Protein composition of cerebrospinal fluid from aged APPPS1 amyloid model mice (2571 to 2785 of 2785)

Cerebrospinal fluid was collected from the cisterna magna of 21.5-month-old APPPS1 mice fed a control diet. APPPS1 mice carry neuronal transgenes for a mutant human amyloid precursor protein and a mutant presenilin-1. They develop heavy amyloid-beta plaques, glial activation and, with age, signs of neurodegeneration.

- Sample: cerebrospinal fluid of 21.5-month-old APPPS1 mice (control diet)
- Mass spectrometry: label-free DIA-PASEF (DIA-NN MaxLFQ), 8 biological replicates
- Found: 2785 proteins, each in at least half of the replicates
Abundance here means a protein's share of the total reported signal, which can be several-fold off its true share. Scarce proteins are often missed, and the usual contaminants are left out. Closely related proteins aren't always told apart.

gene name	amount (ppm)	detected in
Ift25	6.8	6/8
Acot7	6.8	8/8
Aspscr1	6.8	5/8
Lcmt1	6.8	5/8
Trmt112	6.8	5/8
Plxna2	6.7	7/8
Tom1	6.6	6/8
Dock6	6.6	5/8
Prorsd1	6.6	4/8
Snx17	6.6	5/8
Lmln	6.6	8/8
RTRAF	6.6	5/8
Rps15	6.5	5/8
C1qbp	6.5	8/8
Sf3b3	6.5	6/8
Khdrbs1	6.5	5/8
Hnrnpr	6.5	6/8
Rhog	6.5	7/8
Igkv9-124	6.4	7/8
Camk1d/Camk1	6.4	6/8
Septin6	6.3	5/8
Cdc42ep4	6.3	5/8
Flrt2	6.3	7/8
Ucma	6.2	5/8
Snca	6.2	7/8
Tardbp	6.2	7/8
Sell	6.2	5/8
Nipsnap2	6.2	4/8
Plekho2	6.2	5/8
Tbcd	6.2	5/8
Fcsk	6.1	7/8
Fcgrt	6.1	5/8
Fxyd2	6.1	4/8
Tubb4a	6.1	4/8
Pofut2	6.1	6/8
Igbp1	6.1	5/8
Hadha	6.1	5/8
Pdcl3	6.1	5/8
Fam3a	6	6/8
Sephs1	6	6/8
Sat2	6	4/8
Acaca	6	5/8
Atp2a2/Atp2a1	5.9	7/8
Adam9	5.9	8/8
Camk2b	5.9	6/8
Csnk1a1	5.9	5/8
Tango2	5.9	4/8
Nisch	5.9	4/8
Metrnl	5.9	6/8
Cep170	5.9	8/8
Dnajb2	5.9	5/8
Esyt1	5.8	8/8
Dtx3l	5.8	5/8
Mars1	5.8	5/8
Fabp7	5.8	7/8
Stxbp1	5.7	6/8
Itsn1	5.7	6/8
Galnt6	5.7	8/8
Ablim1	5.6	5/8
Mccc2	5.6	6/8
Usp8	5.6	7/8
Olfml2b	5.6	8/8
Isoc2a	5.6	7/8
Cdh20	5.5	7/8
Atp5f1d	5.5	4/8
Fkbp7	5.5	4/8
Irf3	5.5	4/8
Cfdp1	5.5	6/8
Irgq	5.4	7/8
Pkn2	5.4	5/8
Asph	5.4	8/8
Exoc4	5.4	5/8
Pcbd2	5.4	6/8
Tollip	5.4	5/8
Fap	5.4	8/8
Hspa13	5.4	6/8
Eml1	5.3	5/8
Obsl1	5.3	5/8
Atg3	5.3	6/8
Slc22a2	5.3	5/8
Lrba	5.3	6/8
Strn3	5.3	5/8
Cspg4b	5.3	5/8
Hnrnpm	5.3	6/8
Rela	5.2	5/8
Hmbs	5.2	7/8
Hsd17b4	5.2	6/8
Bst2	5.2	4/8
Bicc1	5.2	5/8
Cbx1	5.2	7/8
Hnrnpll	5.1	7/8
Glipr2	5.1	5/8
Atp5pd	5.1	5/8
Acadvl	5.1	6/8
Tnnc2	5.1	4/8
Col11a2	5.1	6/8
Aldh5a1	5.1	5/8
Rragc	5.1	5/8
Acadsb	5	4/8
Tmeff1	5	6/8
Ighv1-42	4.9	8/8
Usp47	4.9	7/8
Api5	4.9	5/8
Lancl2	4.9	4/8
Vps4b	4.9	6/8
Efl1	4.8	4/8
Ephb2	4.8	8/8
Hsd17b10	4.7	5/8
Tac3	4.7	5/8
Fbxo22	4.7	4/8
Myh4/Myh1	4.7	6/8
Wdr26	4.6	5/8
Calcb	4.6	5/8
Rabggtb	4.6	4/8
Idh3g	4.6	4/8
Pde5a	4.6	4/8
Ppme1	4.6	5/8
Qsox2	4.4	4/8
Lyplal1	4.4	5/8
Rab23	4.4	5/8
Dnajc13	4.4	5/8
Camk1	4.4	5/8
Kpna6	4.4	6/8
Nudt21	4.3	5/8
Abhd14a	4.3	6/8
Igkv9-123	4.3	7/8
Mgat3	4.3	7/8
Cox6b1	4.3	6/8
Nek7	4.3	6/8
Dtd2	4.3	5/8
Hnrnpdl	4.2	4/8
Snx4	4.2	5/8
Hibadh	4.2	5/8
Clasp2	4.2	5/8
Zpr1	4.2	4/8
Nadsyn1	4.2	4/8
Cox4i1	4.1	4/8
Smap2	4.1	4/8
Ckap4	4.1	5/8
Nt5c3b	4.1	5/8
Fbp1	4	8/8
Uqcrc1	4	5/8
Ifih1	4	4/8
Armt1	3.8	6/8
Ptpra	3.8	4/8
Mpst	3.8	5/8
Actr10	3.8	4/8
Stam2	3.8	5/8
Mtmr2	3.7	4/8
Hnrnpf	3.7	6/8
Rraga	3.7	4/8
Vps26c	3.6	5/8
Aida	3.6	5/8
Eln	3.6	5/8
Ap3m1	3.6	5/8
Ptpn13	3.5	4/8
Jam3	3.5	5/8
Rabepk	3.4	5/8
Rabgap1	3.4	5/8
Tmem130	3.4	7/8
Itga3	3.4	5/8
Unc119b	3.3	5/8
Dazap1	3.3	5/8
Igkv3-12	3.3	5/8
Trim47	3.3	4/8
Eps15	3.3	5/8
Acot9	3.2	4/8
Mettl7a1	3.2	5/8
Trim3	3.2	5/8
Gnai3	3.2	5/8
Map2k4	3.2	5/8
Cpne3	3.2	6/8
Ap1s1	3.1	4/8
Ngfr	3.1	6/8
Sfrp4	3.1	6/8
Osbpl9	3.1	6/8
Plxnb3	3.1	6/8
Otud4	3.1	6/8
Ada	3.1	5/8
Trnt1	3	4/8
Hibch	3	4/8
Srp72	3	4/8
Nucks1	2.9	4/8
Hoga1	2.9	6/8
Bphl	2.9	6/8
Hexim1	2.9	5/8
Slc13a4	2.9	4/8
Akap13	2.8	5/8
Ccdc50	2.8	4/8
Tbc1d9b	2.5	5/8
Skic3	2.5	5/8
Sumo1	2.4	4/8
Rexo2	2.4	4/8
Crat	2.4	4/8
Plek	2.4	5/8
Nploc4	2.4	4/8
Wdr77	2.3	4/8
RO60	2.3	5/8
Ccdc43	2.3	4/8
Suox	2.3	5/8
Nudt16	2.3	5/8
Acox1	2.2	5/8
Plekha2	2.2	4/8
Afap1	2.2	4/8
Phldb1	1.9	4/8
Niban1	1.9	5/8
Atxn2l	1.6	4/8
Acot11	1.6	4/8
Dip2b	1.6	4/8
Lrfn1	1.4	4/8
Acot2	1.2	4/8
Rab1b	1.2	4/8
Rab35	0.98	4/8
Coasy	0.94	4/8
Lrrc59	0.61	4/8